Title: Bordetella pertussis DJ-1/PfpI domain-containing protein (BP0064)

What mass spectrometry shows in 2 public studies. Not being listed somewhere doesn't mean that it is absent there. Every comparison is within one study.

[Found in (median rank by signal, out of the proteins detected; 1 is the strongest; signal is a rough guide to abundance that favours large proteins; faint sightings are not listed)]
* cultured cells  #1500 of 2300 (1 study)

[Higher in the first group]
* hfq deletion vs wild type, both in iron-replete medium [Bordetella pertussis Tohama I cultured in Steiner-Scholte medium]: quantified only in hfq mutant iron-replete (n=4)
* 50 mM MgSO4 modulating conditions vs non-modulating conditions, in wild type [Bordetella pertussis Tohama I cells grown in Stainer-Scholte medium]: 1.9x (n=5)

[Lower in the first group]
* iron-depleted vs iron-replete medium, hfq mutant [Bordetella pertussis Tohama I cultured in Steiner-Scholte medium]: quantified only in hfq mutant iron-replete (n=4)